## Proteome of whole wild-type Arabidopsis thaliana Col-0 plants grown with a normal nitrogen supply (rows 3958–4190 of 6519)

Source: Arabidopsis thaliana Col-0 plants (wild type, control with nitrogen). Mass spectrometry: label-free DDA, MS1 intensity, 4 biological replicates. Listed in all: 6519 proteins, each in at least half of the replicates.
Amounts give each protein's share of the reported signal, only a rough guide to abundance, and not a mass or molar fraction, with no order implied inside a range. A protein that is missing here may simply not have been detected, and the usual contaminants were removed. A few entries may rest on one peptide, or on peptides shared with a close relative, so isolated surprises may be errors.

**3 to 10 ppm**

| gene | name |
| --- | --- |
| AAK6 | Adenylate kinase isoenzyme 6 homolog |
| ACP2 | Acyl carrier protein 2, chloroplastic |
| ACT11 | Actin-11 |
| ADF10 | Actin-depolymerizing factor 10 |
| AGD14 | Probable ADP-ribosylation factor GTPase-activating protein AGD14 |
| ALA3 | Phospholipid-transporting ATPase 3 |
| AMC1 | Metacaspase-1 |
| APG | GDSL esterase/lipase APG |
| ARASP2 | Probable membrane metalloprotease ARASP2, chloroplastic |
| ASE1 | Amidophosphoribosyltransferase 1, chloroplastic |
| At1g03290 | ELKS/Rab6-interacting/CAST family protein |
| At1g05270 | (thale cress) hypothetical protein |
| At1g06060 | LisH and RanBPM domains containing protein |
| At1g10580 | Pre-mRNA-processing factor 17 |
| At1g14345 | NAD(P)-linked oxidoreductase superfamily protein |
| At1g15270 | Uncharacterized protein At1g15270 |
| At1g15480 | Pentatricopeptide repeat-containing protein At1g15480, mitochondrial |
| AT1G19140.2 |  |
| At1g20430 | Uncharacterized protein |
| At1g20970 | Calponin-like domain protein |
| At1g22280 | Probable protein phosphatase 2C 9 |
| At1g28660 | GDSL esterase/lipase At1g28660 |
| At1g35780 | N-lysine methyltransferase |
| At1g43860 | At1g43860 |
| AT1G49400.1 | embryo defective 1129 |
| At1g50140 | P-loop containing nucleoside triphosphate hydrolases superfamily protein |
| At1g52600 | Signal peptidase complex catalytic subunit SEC11 |
| AT1G60850.1 |  |
| At1g69340 | (thale cress) hypothetical protein |
| At1g72170 | MICOS complex subunit Mic10 |
| At1g74770 | Zinc finger protein BRUTUS-like At1g74770 |
| At1g76060 | COMPLEX I ASSEMBLY FACTOR 1, EMBRYO DEFECTIVE 1793 |
| At1g76280 | Pentatricopeptide repeat-containing protein At1g76280 |
| AT2G04280.1 | At2g04280 |
| At2g18510 | EMBRYO DEFECTIVE 2444 |
| At2g18770 | Signal recognition particle receptor subunit beta |
| At2g25670 | (thale cress) hypothetical protein |
| At2g26210 | Uncharacterized protein At2g26210 |
| At2g26730 | Probable inactive receptor kinase At2g26730 |
| At2g29290 | Tropinone reductase homolog At2g29290 |
| AT2G32090.1 | Glyoxalase I-Like |
| At2g32170 | Uncharacterized protein At2g32170 |
| At2g32600 | At2g32600/T26B15.16 |
| At2g34050 | ATP synthase mitochondrial F1 complex assembly factor 1 |
| At2g37400 | Uncharacterized protein |
| At2g42230 | TBCC domain-containing protein 1 |
| At2g43620 | Endochitinase At2g43620 |
| At3g01800 | Ribosome-recycling factor, chloroplastic |
| At3g02220 | Small acidic-like protein |
| At3g03330 | AT3g03330/T21P5_25 |
| AT3G06670.2 | PLATINUM SENSITIVE 2 LIKE, Suppressor of MEK 1 |
| At3g07570 | Cytochrome b561 and DOMON domain-containing protein At3g07570 |
| At3g07660 | Flocculation protein (DUF1296) |
| At3g07670 | Rubisco methyltransferase family protein |
| At3g08960 | ARM repeat superfamily protein |
| At3g09580 | (thale cress) hypothetical protein |
| At3g19870 | AP-5 complex subunit beta-like protein |
| At3g19950 | E3 ubiquitin-protein ligase RING1-like |
| At3g27180 | At3g27180 |
| At3g32930 | 6,7-dimethyl-8-ribityllumazine synthase |
| At3g33530 | Transducin family protein / WD-40 repeat family protein |
| At3g48140 | (thale cress) hypothetical protein |
| At3g48200 | Transmembrane protein |
| At3g50370 | Uncharacterized protein |
| At3g51010 | (thale cress) hypothetical protein |
| At3g51660 | MIF/D-DT-like 3 |
| At3g52610 | GATA zinc finger protein |
| AT3G52660.2 |  |
| At3g52760 | Protein YIP |
| At3g52920 | Uncharacterized protein At3g52920 |
| At3g53980 | (thale cress) hypothetical protein |
| At3g54130 | Ataxin-3 homolog |
| AT3G57000.1 |  |
| At3g57790 | Polygalacturonase Clade F 8 |
| At4g00090 | AT4g00090/F6N15_8 |
| At4g01990 | Pentatricopeptide repeat-containing protein At4g01990, mitochondrial |
| At4g02290 | Endoglucanase 17 |
| At4g03230 | G-type lectin S-receptor-like serine/threonine-protein kinase At4g03230 |
| At4g08350 | Putative transcription elongation factor SPT5 homolog 1 |
| At4g09012 | Mitochondrial ribosomal protein L27 |
| At4g09340 | Uncharacterized protein AT4g09340 |
| At4g12490 | pEARLI1-like lipid transfer protein 2 |
| At4g12770 | Auxilin-related protein 2 |
| At4g13730 | Ypt/Rab-GAP domain of gyp1p superfamily protein |
| At4g21570 | Organic solute transporter ostalpha protein (DUF300) |
| At4g21770 | RNA pseudouridine synthase 6, chloroplastic |
| At4g27270 | Probable NAD(P)H dehydrogenase (quinone) FQR1-like 1 |
| At4g29590 | S-adenosyl-L-methionine-dependent methyltransferases superfamily protein |
| At4g30990 | ARM repeat superfamily protein |
| At4g31890 | ARM repeat superfamily protein |
| At4g37190 | Protein misato homolog 1 |
| At4g37920 | Uncharacterized protein At4g37920 |
| At4g38225 | Glycerol kinase |
| At4g38930 | Ubiquitin fusion degradation UFD1 family protein |
| At4g39880 | Large ribosomal subunit protein uL23m |
| At5g03905 | Iron-sulfur assembly protein IscA-like 2, mitochondrial |
| AT5G06260.1 | oxidation resistance 3 |
| At5g07340 | Calnexin homolog 2 |
| At5g07870 | HXXXD-type acyl-transferase family protein |
| AT5G08580.2 |  |
| At5g10730 | NAD(P)-binding domain-containing protein |
| At5g11280 | (thale cress) hypothetical protein |
| At5g14460 | tRNA pseudouridine(55) synthase |
| At5g16150 | Plastidic glucose transporter 4 |
| AT5G17270.1 |  |
| At5g20600 | AT5g20600/F7C8_190 |
| At5g22620 | Probable 2-carboxy-D-arabinitol-1-phosphatase |
| At5g23390 | AT5g23390/T32G24_2 |
| At5g23535 | (thale cress) hypothetical protein |
| At5g26110 | non-specific serine/threonine protein kinase |
| At5g48335 | At5g48335 |
| At5g49555 | Pyridine nucleotide-disulfide oxidoreductase domain-containing protein 2 |
| AT5G55780.1 |  |
| At5g61240 | Cf-5 disease resistance protein-like |
| At5g64380 | fructose-bisphosphatase |
| BGLU46 | Beta-glucosidase 46 |
| CALS9 | Callose synthase 9 |
| CAR11 | Protein C2-DOMAIN ABA-RELATED 11 |
| CDC73 | Protein CDC73 homolog |
| CESA3 | Cellulose synthase A catalytic subunit 3 [UDP-forming] |
| ChiC | Class V chitinase |
| CID11 | Polyadenylate-binding protein-interacting protein 11 |
| CID6 | Polyadenylate-binding protein-interacting protein 6 |
| CLPS3 | Protein CLP1 homolog |
| CML20 | Probable calcium-binding protein CML20 |
| COG5 | Conserved oligomeric Golgi complex subunit 5 |
| CPFTSY | Cell division protein FtsY homolog, chloroplastic |
| CPK9 | Calcium-dependent protein kinase 9 |
| CPRD49 | GDSL esterase/lipase CPRD49 |
| CPSF100 | Cleavage and polyadenylation specificity factor subunit 2 |
| CTN | Splicing factor Cactin |
| CYP40 | Peptidyl-prolyl cis-trans isomerase CYP40 |
| CYP708A2 | Cytochrome P450 708A2 |
| CYP71B2 | Cytochrome P450 71B2 |
| CYS4 | Cysteine proteinase inhibitor 4 |
| CYTB5-B | Cytochrome b5 isoform B |
| DAD1 | Dolichyl-diphosphooligosaccharide--protein glycosyltransferase subunit DAD1 |
| DGK3 | Diacylglycerol kinase 3 |
| DIN4 | 2-oxoisovalerate dehydrogenase subunit beta 2, mitochondrial |
| DJA6 | Chaperone protein dnaJ A6, chloroplastic |
| DXO1 | NAD-capped RNA hydrolase DXO1 |
| ERDJ2B | DnaJ protein ERDJ2B |
| ETFQO | Electron transfer flavoprotein-ubiquinone oxidoreductase, mitochondrial |
| EXO | Protein EXORDIUM |
| EXPA11 | Expansin-A11 |
| FAS4 | ATP-dependent RNA helicase DEAH13 |
| FKGP | Bifunctional fucokinase/GDP-fucose pyrophosphorylase |
| FLR1 | Leucine-rich repeat protein FLOR 1 |
| FLS3 | Flavonol synthase 3 |
| FTSH12 | ATP-dependent zinc metalloprotease FTSH 12, chloroplastic |
| FUC1 | Alpha-L-fucosidase 1 |
| GALAK | Galacturonokinase |
| GAUT7 | Probable galacturonosyltransferase 7 |
| GAUT9 | Probable galacturonosyltransferase 9 |
| GET3B | ATPase GET3B |
| GK3 | Guanylate kinase 3, chloroplastic |
| GLCNAC1PUT2 | UDP-N-acetylglucosamine diphosphorylase 2 |
| HXK2 | Hexokinase-2 |
| ICR3 | Interactor of constitutive active ROPs 3 |
| ILL2 | IAA-amino acid hydrolase ILR1-like 2 |
| IPK2a | Inositol polyphosphate multikinase alpha |
| KEG | E3 ubiquitin-protein ligase KEG |
| LACS7 | Long chain acyl-CoA synthetase 7, peroxisomal |
| LCD | L-cysteine desulfhydrase |
| LHCB2.2 | Chlorophyll a-b binding protein 2.2, chloroplastic |
| LSM3A | Sm-like protein LSM3A |
| MAP1D | Methionine aminopeptidase 1D, chloroplastic/mitochondrial |
| MCM7 | DNA replication licensing factor MCM7 |
| MES15 | Putative methylesterase 15, chloroplastic |
| MFDX2 | Adrenodoxin-like protein 2, mitochondrial |
| MFP1 | MAR-binding filament-like protein 1 |
| MIA40 | Mitochondrial intermembrane space import and assembly protein 40 homolog |
| MIP3 | Sec1 family domain-containing protein MIP3 |
| MSR1 | Protein MANNAN SYNTHESIS-RELATED 1 |
| MSRB3 | Peptide methionine sulfoxide reductase B3 |
| NDC1 | Alternative NAD(P)H-ubiquinone oxidoreductase C1, chloroplastic/mitochondrial |
| NPC3 | Non-specific phospholipase C3 |
| NUDT25 | Nudix hydrolase 25 |
| NUDT26 | Nudix hydrolase 26, chloroplastic |
| NUP160 | Nuclear pore complex protein NUP160 |
| O3L4 | Protein OXIDATIVE STRESS 3 LIKE 4 |
| OEP80 | Outer envelope protein 80, chloroplastic |
| P58IPK | DnaJ protein P58IPK homolog |
| PBC2 | Proteasome subunit beta type-3-B |
| PCMP-E33 | Pentatricopeptide repeat-containing protein At2g39620 |
| PDK | [Pyruvate dehydrogenase (acetyl-transferring)] kinase, mitochondrial |
| PDS5C | Sister chromatid cohesion protein PDS5 homolog C |
| PEX4 | Protein PEROXIN-4 |
| PGDH3 | D-3-phosphoglycerate dehydrogenase 3, chloroplastic |
| PGL2 | Probable 6-phosphogluconolactonase 2 |
| PGR3 | Pentatricopeptide repeat-containing protein At4g31850, chloroplastic |
| PHR2 | Blue-light photoreceptor PHR2 |
| PLDGAMMA1 | Phospholipase D gamma 1 |
| PP7 | Serine/threonine-protein phosphatase 7 |
| PPOX2 | Pyridoxine/pyridoxamine 5'-phosphate oxidase 2 |
| PTAC5 | Protein disulfide isomerase pTAC5, chloroplastic |
| PUB13 | U-box domain-containing protein 13 |
| RABA2D | Ras-related protein RABA2d |
| RABA4B | Ras-related protein RABA4b |
| RFC4 | Replication factor C subunit 4 |
| RNR2A | Ribonucleoside-diphosphate reductase small chain A |
| RPL26B | Large ribosomal subunit protein uL24y |
| RPS15AE | Small ribosomal subunit protein uS8my |
| RPS17D | Small ribosomal subunit protein eS17w |
| RPT6B | 26S proteasome regulatory subunit 8 homolog B |
| RRP4 | Exosome complex component RRP4 homolog |
| RRP41 | Exosome complex component RRP41 homolog |
| RTNLB4 | Reticulon-like protein B4 |
| S-ACP-DES4 | Stearoyl-[acyl-carrier-protein] 9-desaturase 4, chloroplastic |
| SBT1.3 | Subtilisin-like protease SBT1.3 |
| SBT1.5 | Subtilisin-like protease SBT1.5 |
| SDH2-2 | Succinate dehydrogenase [ubiquinone] iron-sulfur subunit 2, mitochondrial |
| SE | Serrate RNA effector molecule |
| SIS3 | E3 ubiquitin-protein ligase SIS3 |
| SKS1 | Monocopper oxidase-like protein SKS1 |
| SWA1 | Protein SLOW WALKER 1 |
| TIM23-2 | Mitochondrial import inner membrane translocase subunit TIM23-2 |
| TL20.3 | Thylakoid lumenal protein TL20.3, chloroplastic |
| TMK3 | Receptor-like kinase TMK3 |
| TOL6 | TOM1-like protein 6 |
| TON2 | Probable serine/threonine-protein phosphatase 2A regulatory subunit B'' subunit TON2 |
| TOPP6 | Serine/threonine-protein phosphatase PP1 isozyme 6 |
| TPS5 | Alpha,alpha-trehalose-phosphate synthase [UDP-forming] 5 |
| TPS8 | Probable alpha,alpha-trehalose-phosphate synthase [UDP-forming] 8 |
| TRX2 | Thioredoxin H2 |
| TYRAAT2 | Arogenate dehydrogenase 2, chloroplastic |
| UGT76E9 | UDP-glycosyltransferase 76E9 |
| VAMP727 | Vesicle-associated membrane protein 727 |
| VHA-c''1 | V-type proton ATPase subunit c''1 |
| VPS32.1 | Vacuolar protein sorting-associated protein 32 homolog 1 |
| VPS35B | Vacuolar protein sorting-associated protein 35B |
| VPS54 | Vacuolar protein sorting-associated protein 54, chloroplastic |
| WCRKC2 | Thioredoxin-like 3-2, chloroplastic |